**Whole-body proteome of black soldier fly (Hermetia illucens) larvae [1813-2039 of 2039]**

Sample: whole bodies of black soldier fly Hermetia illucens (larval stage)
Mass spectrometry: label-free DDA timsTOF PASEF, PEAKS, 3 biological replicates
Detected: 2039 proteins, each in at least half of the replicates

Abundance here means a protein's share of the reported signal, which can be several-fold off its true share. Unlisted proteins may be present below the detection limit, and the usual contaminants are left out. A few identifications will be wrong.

| gene or accession | description | share (ppm) | seen in |
| --- | --- | --- | --- |
| XP_037926798.1 | uncharacterized protein LOC119661503 partial | 0.12 | 3/3 |
| XP_037921419.1 | uncharacterized protein LOC119658224 isoform X2 | 0.12 | 2/3 |
| XP_037916848.1 | beta-1 3-glucan-binding protein-like | 0.12 | 2/3 |
| XP_037925526.1 | adenosylhomocysteinase-like 1 isoform X3 | 0.12 | 2/3 |
| XP_037924689.1 | trypsin-1-like | 0.12 | 3/3 |
| XP_037920043.1 | cytochrome P450 4g15-like | 0.12 | 3/3 |
| XP_037906431.1 | DE-cadherin | 0.12 | 2/3 |
| XP_037908838.1 | uncharacterized protein LOC119650283 | 0.12 | 2/3 |
| XP_037920610.1 | nuclear pore complex protein Nup205 | 0.12 | 2/3 |
| XP_037916206.1 | trypsin delta-like | 0.12 | 3/3 |
| XP_037920588.1 | '5''-3'' exonuclease PLD3-like isoform X5 | 0.12 | 2/3 |
| XP_037920783.1 | uncharacterized protein F54F2.9 | 0.12 | 3/3 |
| XP_037912112.1 | pescadillo homolog | 0.12 | 2/3 |
| XP_037906395.1 | ER membrane protein complex subunit 4 isoform X2 | 0.12 | 3/3 |
| XP_037902644.1 | FAS-associated factor 1 | 0.12 | 3/3 |
| XP_037923145.1 | ragulator complex protein LAMTOR2 homolog | 0.12 | 2/3 |
| XP_037902573.1 | boophilin-G2-like | 0.12 | 2/3 |
| XP_037913434.1 | nicotinamide/nicotinic acid mononucleotide adenylyltransferase 1 isoform X2 | 0.12 | 2/3 |
| XP_037926660.1 | probable cytochrome P450 6a21 | 0.12 | 3/3 |
| XP_037923384.1 | mitochondrial pyruvate carrier 2-like isoform X2 | 0.12 | 3/3 |
| XP_037905861.1 | THUMP domain-containing protein 1 homolog | 0.12 | 2/3 |
| XP_037922756.1 | uncharacterized protein LOC119658955 | 0.12 | 2/3 |
| XP_037919950.1 | cytochrome c oxidase copper chaperone | 0.11 | 2/3 |
| XP_037917839.1 | trypsin delta-like | 0.11 | 3/3 |
| XP_037922136.1 | serine/threonine-protein phosphatase 4 regulatory subunit 1-like isoform X3 | 0.11 | 2/3 |
| XP_037919264.1 | uncharacterized protein LOC119656761 isoform X2 | 0.11 | 2/3 |
| XP_037908749.1 | cleavage and polyadenylation specificity factor subunit 6 isoform X4 | 0.11 | 2/3 |
| XP_037911227.1 | FAD-dependent oxidoreductase domain-containing protein 1 | 0.11 | 3/3 |
| XP_037922390.1 | rabankyrin-5 | 0.11 | 2/3 |
| XP_037920201.1 | probable cytosolic iron-sulfur protein assembly protein Ciao1 | 0.11 | 3/3 |
| XP_037916191.1 | furin-like protease 2 isoform X2 | 0.11 | 2/3 |
| XP_037904157.1 | transport and Golgi organization protein 1 | 0.11 | 3/3 |
| XP_037920034.1 | trimeric intracellular cation channel type 1B.1 | 0.11 | 2/3 |
| XP_037918018.1 | zinc finger CCCH domain-containing protein 15 homolog | 0.11 | 3/3 |
| XP_037925491.1 | E3 ubiquitin-protein ligase HUWE1 | 0.11 | 3/3 |
| XP_037923286.1 | E3 ubiquitin-protein ligase hyd isoform X8 | 0.11 | 3/3 |
| XP_037914852.1 | hydroxyacid oxidase 1-like | 0.11 | 2/3 |
| XP_037912807.1 | collagen alpha-3(IX) chain-like isoform X2 | 0.11 | 2/3 |
| XP_037915458.1 | coatomer subunit alpha isoform X1 | 0.11 | 3/3 |
| XP_037909254.1 | long-chain-fatty-acid--CoA ligase 6 isoform X2 | 0.11 | 2/3 |
| XP_037916765.1 | myb-binding protein 1A | 0.11 | 3/3 |
| XP_037925476.1 | calcium/calmodulin-dependent protein kinase type 1 isoform X1 | 0.11 | 2/3 |
| XP_037924291.1 | farnesol dehydrogenase-like | 0.11 | 3/3 |
| XP_037907662.1 | carboxypeptidase B-like | 0.11 | 2/3 |
| XP_037919837.1 | cytochrome P450 CYP12A2-like | 0.11 | 2/3 |
| XP_037913879.1 | farnesol dehydrogenase-like | 0.11 | 2/3 |
| XP_037911869.1 | protein YIF1B isoform X2 | 0.1 | 2/3 |
| XP_037915594.1 | translation initiation factor IF-3 | 0.1 | 3/3 |
| XP_037910150.1 | glutamyl aminopeptidase-like isoform X2 | 0.1 | 3/3 |
| XP_037913812.1 | piezo-type mechanosensitive ion channel component isoform X8 | 0.1 | 2/3 |
| XP_037922724.1 | probable multidrug resistance-associated protein lethal(2)03659 isoform X3 | 0.1 | 3/3 |
| XP_037903319.1 | probable cytochrome P450 6a21 | 0.1 | 3/3 |
| XP_037905045.1 | solute carrier organic anion transporter family member 74D | 0.1 | 2/3 |
| XP_037911901.1 | cullin-3 | 0.1 | 3/3 |
| XP_037912088.1 | protein BCCIP homolog | 0.1 | 2/3 |
| XP_037921188.1 | splicing factor 3A subunit 3 | 0.1 | 2/3 |
| XP_037923415.1 | probable protein phosphatase CG10417 | 0.1 | 3/3 |
| XP_037902424.1 | uncharacterized protein LOC119646139 | 0.1 | 2/3 |
| XP_037924375.1 | UDP-glycosyltransferase UGT5-like | 0.1 | 2/3 |
| XP_037915718.1 | nardilysin | 0.1 | 3/3 |
| XP_037924777.1 | uncharacterized protein LOC119660351 isoform X1 | 0.1 | 3/3 |
| XP_037908349.1 | acylglycerol kinase mitochondrial | 0.1 | 3/3 |
| XP_037912251.1 | succinate dehydrogenase [ubiquinone] cytochrome b small subunit mitochondrial | 0.1 | 2/3 |
| XP_037914808.1 | serine protease SP24D-like | 0.099 | 2/3 |
| XP_037908743.1 | E3 ubiquitin-protein ligase listerin | 0.098 | 3/3 |
| XP_037913147.1 | uncharacterized protein LOC119652862 | 0.096 | 2/3 |
| XP_037905246.1 | probable serine hydrolase isoform X2 | 0.095 | 2/3 |
| XP_037919882.1 | ADP-ribosylation factor-binding protein GGA1 | 0.095 | 3/3 |
| XP_037916796.1 | RRP12-like protein | 0.094 | 3/3 |
| XP_037923297.1 | mucin-16-like isoform X4 | 0.094 | 2/3 |
| XP_037921963.1 | protein mini spindles isoform X4 | 0.094 | 2/3 |
| XP_037913912.1 | farnesol dehydrogenase-like | 0.093 | 3/3 |
| XP_037926918.1 | chromobox protein homolog 3-like | 0.092 | 2/3 |
| XP_037909961.1 | serine/threonine-protein kinase Tor | 0.092 | 3/3 |
| XP_037912000.1 | protein G12-like | 0.091 | 3/3 |
| XP_037914673.1 | uncharacterized protein LOC119653761 isoform X1 | 0.091 | 2/3 |
| XP_037904358.1 | insulin-degrading enzyme isoform X2 | 0.091 | 3/3 |
| XP_037910481.1 | '3''(2'') 5''-bisphosphate nucleotidase 1 | 0.091 | 2/3 |
| XP_037902550.1 | putative fatty acyl-CoA reductase CG5065 isoform X1 | 0.091 | 2/3 |
| XP_037907326.1 | protein MON2 homolog isoform X2 | 0.091 | 3/3 |
| XP_037924918.1 | dnaJ homolog subfamily C member 7 | 0.09 | 2/3 |
| XP_037915716.1 | N-acetylglucosamine-6-sulfatase-like | 0.09 | 2/3 |
| XP_037923509.1 | antichymotrypsin-2-like isoform X1 | 0.09 | 3/3 |
| XP_037915765.1 | phenoloxidase-activating factor 2-like | 0.089 | 3/3 |
| XP_037914242.1 | uncharacterized protein LOC119653574 isoform X7 | 0.089 | 3/3 |
| XP_037906398.1 | fasciclin-3 isoform X5 | 0.089 | 2/3 |
| XP_037908573.1 | ejaculatory bulb-specific protein 3-like | 0.089 | 2/3 |
| XP_037919753.1 | serine-rich adhesin for platelets isoform X3 | 0.089 | 2/3 |
| XP_037924608.1 | protein takeout-like | 0.089 | 2/3 |
| XP_037906521.1 | 1 5-anhydro-D-fructose reductase-like | 0.088 | 2/3 |
| XP_037915606.1 | damage-control phosphatase ARMT1-like | 0.088 | 3/3 |
| XP_037923129.1 | RAC serine/threonine-protein kinase | 0.087 | 2/3 |
| XP_037909931.1 | vesicle transport protein SEC20 | 0.087 | 3/3 |
| XP_037918578.1 | protein amalgam-like isoform X2 | 0.087 | 2/3 |
| XP_037908318.1 | acetyl-CoA acetyltransferase cytosolic | 0.087 | 2/3 |
| XP_037917368.1 | zinc metalloproteinase nas-6-like isoform X3 | 0.087 | 3/3 |
| XP_037903256.1 | probable cytochrome P450 6a14 | 0.086 | 3/3 |
| XP_037921238.1 | aminoacylase-1-like | 0.085 | 3/3 |
| XP_037921760.1 | cytochrome P450 CYP12A2-like | 0.085 | 2/3 |
| XP_037919131.1 | DNA topoisomerase I mitochondrial isoform X1 | 0.085 | 3/3 |
| XP_037922632.1 | 'inosine-5''-monophosphate dehydrogenase-like | 0.085 | 3/3 |
| XP_037925092.1 | probable cytochrome P450 28d1 | 0.085 | 2/3 |
| XP_037904182.1 | probable cytochrome P450 6a14 isoform X1 | 0.084 | 3/3 |
| XP_037907128.1 | 39S ribosomal protein L39 mitochondrial | 0.084 | 3/3 |
| XP_037922169.1 | serine/threonine-protein kinase 16 | 0.083 | 3/3 |
| XP_037904291.1 | glutactin-like isoform X3 | 0.082 | 3/3 |
| XP_037904491.1 | synembryn | 0.081 | 2/3 |
| XP_037905880.1 | MIT domain-containing protein 1 | 0.081 | 2/3 |
| XP_037914791.1 | ubiquitin conjugation factor E4 B | 0.081 | 3/3 |
| XP_037922630.1 | polyadenylate-binding protein 2 | 0.081 | 2/3 |
| XP_037921068.1 | uncharacterized protein LOC119657948 | 0.079 | 2/3 |
| XP_037906476.1 | flotillin-1 isoform X5 | 0.079 | 3/3 |
| XP_037917830.1 | uncharacterized protein LOC119655803 | 0.078 | 2/3 |
| XP_037905967.1 | poly(U)-specific endoribonuclease homolog | 0.077 | 3/3 |
| XP_037905594.1 | calcium-binding protein E63-1 isoform X10 | 0.077 | 2/3 |
| XP_037919521.1 | kelch-like protein 30 isoform X3 | 0.076 | 2/3 |
| XP_037918421.1 | ceramide synthase 5 isoform X1 | 0.076 | 3/3 |
| XP_037926507.1 | midasin | 0.075 | 2/3 |
| XP_037920173.1 | T-complex protein 11-like protein 1 isoform X2 | 0.075 | 3/3 |
| XP_037920908.1 | probable 4-coumarate--CoA ligase 3 | 0.075 | 2/3 |
| XP_037913085.1 | golgin subfamily A member 4-like | 0.075 | 3/3 |
| XP_037906162.1 | CLIP-associating protein isoform X11 | 0.074 | 2/3 |
| XP_037912760.1 | uncharacterized protein LOC119652601 isoform X3 | 0.074 | 3/3 |
| XP_037907679.1 | aldo-keto reductase family 1 member B1-like | 0.072 | 3/3 |
| XP_037917405.1 | alpha-tocopherol transfer protein-like | 0.071 | 3/3 |
| XP_037917683.1 | tyrosine-protein phosphatase corkscrew | 0.07 | 3/3 |
| XP_037917815.1 | dynein light chain roadblock-type 2-like | 0.07 | 2/3 |
| XP_037912997.1 | larval cuticle protein A2B-like | 0.07 | 2/3 |
| XP_037914555.1 | uncharacterized protein LOC119653721 | 0.07 | 2/3 |
| XP_037920406.1 | putative cystathionine gamma-lyase 2 | 0.069 | 3/3 |
| XP_037907948.1 | protein lin-7 homolog C | 0.069 | 2/3 |
| XP_037912516.1 | probable chitinase 2 | 0.069 | 3/3 |
| XP_037915452.1 | phosphopantothenoylcysteine decarboxylase | 0.069 | 2/3 |
| XP_037908727.1 | epsin-1 isoform X5 | 0.069 | 2/3 |
| XP_037922418.1 | ras-like GTP-binding protein RhoL isoform X2 | 0.069 | 2/3 |
| XP_037905614.1 | uncharacterized protein LOC119648140 | 0.069 | 3/3 |
| XP_037922040.1 | uncharacterized protein LOC119658620 | 0.068 | 3/3 |
| XP_037902767.1 | lectizyme-like | 0.068 | 2/3 |
| XP_037925983.1 | cytidine deaminase-like isoform X1 | 0.068 | 2/3 |
| XP_037902749.1 | uncharacterized protein LOC119646379 | 0.068 | 2/3 |
| XP_037921774.1 | farnesol dehydrogenase-like | 0.068 | 2/3 |
| XP_037906371.1 | BAG domain-containing protein Samui isoform X4 | 0.067 | 2/3 |
| XP_037906778.1 | glycosyltransferase 25 family member | 0.067 | 2/3 |
| XP_037926324.1 | GPI ethanolamine phosphate transferase 3 | 0.066 | 2/3 |
| XP_037912065.1 | malate dehydrogenase mitochondrial-like | 0.066 | 2/3 |
| XP_037912015.1 | peroxisomal acyl-coenzyme A oxidase 3 | 0.066 | 3/3 |
| XP_037913748.1 | sushi von Willebrand factor type A EGF and pentraxin domain-containing protein 1 isoform X3 | 0.064 | 2/3 |
| XP_037919431.1 | rab3 GTPase-activating protein regulatory subunit isoform X2 | 0.064 | 3/3 |
| XP_037920805.1 | BTB/POZ domain-containing protein KCTD5 | 0.064 | 2/3 |
| XP_037905316.1 | putative U5 small nuclear ribonucleoprotein 200 kDa helicase | 0.064 | 3/3 |
| XP_037917931.1 | UDP-glucosyltransferase 2-like | 0.063 | 2/3 |
| XP_037922171.1 | mitochondrial import inner membrane translocase subunit Tim10B | 0.063 | 2/3 |
| XP_037912999.1 | larval cuticle protein A2B-like | 0.063 | 3/3 |
| XP_037910149.1 | glutamyl aminopeptidase-like isoform X1 | 0.062 | 3/3 |
| XP_037916134.1 | lysozyme-like | 0.062 | 2/3 |
| XP_037920242.1 | microsomal glutathione S-transferase 1-like isoform X1 | 0.062 | 2/3 |
| XP_037914144.1 | long-chain-fatty-acid--CoA ligase 4 isoform X1 | 0.061 | 2/3 |
| XP_037923052.1 | probable multidrug resistance-associated protein lethal(2)03659 | 0.06 | 2/3 |
| XP_037905675.1 | dosage compensation regulator | 0.059 | 2/3 |
| XP_037913490.1 | C-terminal-binding protein isoform X3 | 0.058 | 3/3 |
| XP_037909041.1 | DCN1-like protein | 0.058 | 2/3 |
| XP_037915984.1 | probable oligoribonuclease isoform X2 | 0.058 | 2/3 |
| XP_037922995.1 | serine/threonine-protein phosphatase 2A 56 kDa regulatory subunit gamma isoform isoform X7 | 0.058 | 3/3 |
| XP_037911465.1 | brefeldin A-inhibited guanine nucleotide-exchange protein 1 | 0.057 | 2/3 |
| XP_037910965.1 | uncharacterized protein LOC119651437 | 0.057 | 2/3 |
| XP_037910854.1 | probable cytochrome P450 9f2 isoform X2 | 0.057 | 3/3 |
| XP_037908687.1 | multiple inositol polyphosphate phosphatase 1-like | 0.057 | 2/3 |
| XP_037908337.1 | probable small nuclear ribonucleoprotein E | 0.056 | 2/3 |
| XP_037921748.1 | cytochrome P450 CYP12A2-like isoform X3 | 0.055 | 2/3 |
| XP_037923313.1 | probable cytochrome P450 28d1 | 0.055 | 2/3 |
| XP_037908515.1 | multiple inositol polyphosphate phosphatase 1-like | 0.055 | 2/3 |
| XP_037910945.1 | traB domain-containing protein | 0.055 | 2/3 |
| XP_037906707.1 | uncharacterized protein LOC119648883 | 0.055 | 2/3 |
| XP_037909134.1 | dnaJ homolog subfamily C member 5 homolog isoform X5 | 0.055 | 2/3 |
| XP_037910824.1 | neuronal acetylcholine receptor subunit alpha-2-like | 0.054 | 2/3 |
| XP_037924865.1 | uncharacterized protein LOC119660403 | 0.054 | 2/3 |
| XP_037913356.1 | E3 ubiquitin-protein ligase Ufd4 isoform X3 | 0.054 | 2/3 |
| XP_037924574.1 | elongation factor Tu | 0.053 | 2/3 |
| XP_037918863.1 | protein toll-like | 0.052 | 2/3 |
| XP_037921464.1 | 60S ribosomal export protein NMD3 | 0.052 | 2/3 |
| XP_037915318.1 | innexin inx1 | 0.052 | 2/3 |
| XP_037904906.1 | tumor suppressor candidate 3 | 0.051 | 2/3 |
| XP_037904665.1 | purine nucleoside phosphorylase isoform X4 | 0.051 | 2/3 |
| XP_037918420.1 | autophagy-related protein 9A | 0.051 | 2/3 |
| XP_037903679.1 | juvenile hormone epoxide hydrolase 1-like | 0.05 | 2/3 |
| XP_037922037.1 | uncharacterized protein LOC119658616 | 0.05 | 2/3 |
| XP_037924851.1 | dystrophin isoforms A/C/F/G/H isoform X9 | 0.049 | 2/3 |
| XP_037916992.1 | serine/threonine-protein kinase 10 isoform X2 | 0.049 | 2/3 |
| XP_037920707.1 | probable 4-coumarate--CoA ligase 3 | 0.048 | 2/3 |
| XP_037902939.1 | 28S ribosomal protein S7 mitochondrial | 0.048 | 2/3 |
| XP_037925273.1 | DNA-directed RNA polymerase II subunit RPB1 | 0.048 | 2/3 |
| XP_037919475.1 | calcyphosin-like protein isoform X2 | 0.047 | 2/3 |
| XP_037904529.1 | ubiquitin carboxyl-terminal hydrolase 47 isoform X2 | 0.047 | 2/3 |
| XP_037918767.1 | probable cytochrome P450 4d14 | 0.047 | 2/3 |
| XP_037926461.1 | uncharacterized protein LOC119661271 isoform X2 | 0.045 | 3/3 |
| XP_037906770.1 | probable cytochrome P450 6a13 | 0.045 | 2/3 |
| XP_037919069.1 | probable methylthioribulose-1-phosphate dehydratase | 0.045 | 2/3 |
| XP_037919176.1 | N-acetylgalactosaminyltransferase 7 | 0.044 | 2/3 |
| XP_037922338.1 | uncharacterized protein LOC119658738 | 0.043 | 2/3 |
| XP_037927065.1 | guanine nucleotide-binding protein-like 1 | 0.043 | 2/3 |
| XP_037908587.1 | UDP-glycosyltransferase UGT5-like isoform X2 | 0.042 | 2/3 |
| XP_037913240.1 | probable cytochrome P450 6a23 | 0.042 | 2/3 |
| XP_037903026.1 | neprilysin-4-like | 0.041 | 2/3 |
| XP_037907298.1 | probable chitinase 2 | 0.041 | 3/3 |
| XP_037921702.1 | protein stunted isoform X2 | 0.041 | 3/3 |
| XP_037910017.1 | protein RUFY3 isoform X6 | 0.04 | 2/3 |
| XP_037920620.1 | nuclear pore complex protein Nup160 homolog | 0.039 | 2/3 |
| XP_037917366.1 | zinc metalloproteinase nas-6-like isoform X1 | 0.039 | 3/3 |
| XP_037922890.1 | translin | 0.039 | 2/3 |
| XP_037926206.1 | maltase A1-like | 0.038 | 2/3 |
| XP_037909490.1 | lysosomal acid phosphatase | 0.038 | 2/3 |
| XP_037904314.1 | calcium-binding mitochondrial carrier protein SCaMC-3 isoform X4 | 0.037 | 2/3 |
| XP_037910730.1 | WW domain-containing oxidoreductase | 0.037 | 2/3 |
| XP_037915706.1 | uncharacterized protein LOC119654387 isoform X3 | 0.036 | 2/3 |
| XP_037906071.1 | CCAAT/enhancer-binding protein zeta | 0.035 | 2/3 |
| XP_037904070.1 | syndecan isoform X3 | 0.035 | 2/3 |
| XP_037919727.1 | signal peptidase complex subunit 1 | 0.035 | 3/3 |
| XP_037904086.1 | SRSF protein kinase 3 isoform X1 | 0.034 | 3/3 |
| XP_037906014.1 | calcium-transporting ATPase type 2C member 1 isoform X3 | 0.032 | 2/3 |
| XP_037916541.1 | exportin-5 isoform X2 | 0.03 | 2/3 |
| XP_037923487.1 | ubiquitin carboxyl-terminal hydrolase 8 isoform X1 | 0.03 | 2/3 |
| XP_037926845.1 | nuclear receptor-binding protein homolog isoform X2 | 0.028 | 2/3 |
| XP_037910370.1 | retinol dehydrogenase 13-like | 0.028 | 2/3 |
| XP_037920545.1 | probable cytochrome P450 4d14 | 0.026 | 2/3 |
| XP_037926683.1 | uncharacterized protein LOC119661415 | 0.022 | 2/3 |
| XP_037926243.1 | protein tumorous imaginal discs mitochondrial-like isoform X1 | 0.021 | 2/3 |
| XP_037917412.1 | carboxypeptidase D isoform X2 | 0.021 | 2/3 |